kng1 – Cystatin kininogen-type domain-containing protein, Sparus aurata [A0A671TP38]

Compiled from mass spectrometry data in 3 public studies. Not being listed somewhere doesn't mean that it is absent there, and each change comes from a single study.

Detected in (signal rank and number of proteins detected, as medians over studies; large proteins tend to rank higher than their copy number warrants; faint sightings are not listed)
- skin mucus: rank 510 of 3000 (1 study)
- liver: rank 550 of 1600 (1 study)

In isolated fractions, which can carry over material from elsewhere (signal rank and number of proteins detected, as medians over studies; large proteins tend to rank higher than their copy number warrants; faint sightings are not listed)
- blood plasma, depleted of abundant proteins (Sparus aurata with Sparicotyle chrysophrii): rank 16 of 210 (1 study)
- blood plasma, depleted of abundant proteins: rank 20 of 210 (1 study)